**Small polar metabolites in the eye of adult zebrafish raised in autoclaved water**

Whole eyes were taken from adult zebrafish kept in autoclaved facility water, the untreated controls of a study on gut microbiota depletion. The tissue was ground frozen, extracted with cold methanol, acetonitrile and water, and analysed by HILIC LC-MS in negative ion mode.

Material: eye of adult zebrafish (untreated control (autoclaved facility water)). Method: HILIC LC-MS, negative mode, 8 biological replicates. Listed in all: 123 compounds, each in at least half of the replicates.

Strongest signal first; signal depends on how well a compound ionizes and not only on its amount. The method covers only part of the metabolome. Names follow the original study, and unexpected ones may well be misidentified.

* Taurine
* Lactic acid
* N-Acetylaspartic acid
* Malic acid
* Glutamic acid
* Citric acid
* Glutathione
* Alanine
* Xanthine
* Pyroglutamic acid
* Aspartic acid
* Leucine
* 2-Hydroxybutyric acid
* Phosphoethanolamine
* Oxalic acid
* Citramalic acid
* 2-Hydroxyglutaric acid
* Fumaric acid
* Uric acid
* 2-Oxoglutaric acid
* Isoleucine
* Succinic acid
* Methylmalonic acid
* Valine
* Serine
* Phenylalanine
* Glycerol 3-phosphate
* beta-Glycerophosphoric acid
* Isocitric acid
* 4-Hydroxybenzaldehyde
* Ascorbic acid
* 3-Hydroxybenzaldehyde
* Benzoic acid
* Maleic acid
* myo-Inositol
* Pantothenic acid
* UDP-N-acetylhexosamine
* Histidine
* Tyrosine
* Hexose phosphate
* Tryptophan
* Gluconic acid
* Mannose 6-phosphate
* Galactose 1-phosphate
* Aminoisobutyric acid
* GABA
* Threonine
* Allothreonine
* N-Acetylneuraminic acid
* N-Acetylglutamic acid
* 3-Dehydroshikimic acid
* 2-Phosphoglyceric acid
* 3-Phosphoglyceric acid
* Proline
* Asparagine
* ADP
* IMP
* Triose phosphate
* Sorbitol
* Galactitol
* Uracil
* Methionine
* Itaconic acid
* Glycerol
* N-Acetylasparagine
* Homovanillic acid or Hydroxyphenyllactic acid
* Uridine
* Ribose 5-phosphate
* Glycine
* Methylglyoxal
* Acrylic acid
* Phosphoenolpyruvic acid
* N-Formylglycine
* Nicotinamide
* Tartaric acid
* GMP
* UDP-glucuronic acid
* UMP
* Lumichrome
* Glucose
* Quinolinic acid
* Arabitol
* Xylitol
* 2-Methoxyethanol
* Arginine
* Fructose
* trans-Aconitic acid
* N-Acetylmethionine
* 2-Methylpropanal
* Anserine
* Arabinose
* Azelaic acid
* Raffinose
* 3-Sulfinoalanine
* Mevalonic acid
* 3,4-Dihydroxybenzoic acid
* 3-(2-Hydroxyphenyl)propanoic acid
* Thymine
* Cellobiose
* Melibiose
* N-Methylglutamic acid
* Gluconolactone
* CDP-Ethanolamine
* Erythritol
* Maltose
* Threitol
* CMP
* 3-Methoxy-4-hydroxyphenylglycol
* Sucrose
* Hypotaurine
* Dihydrouracil
* Lysine
* N-Acetylphenylalanine
* Xylose
* Glucaric acid
* 2-Hydroxy-4-(methylthio)butyric acid
* 3-Hydroxybenzoic acid
* S-Adenosylhomocysteine
* AMP
* Ornithine
* N-Acetylleucine
* N6-Isopentenyladenine
* Psicose

Taurine, which is abundant in the retina, ranks first, ahead of lactate. Xanthine and N-acetylaspartic acid also rank fairly high. Several entries stand for unresolved isomers, such as the hexose phosphates.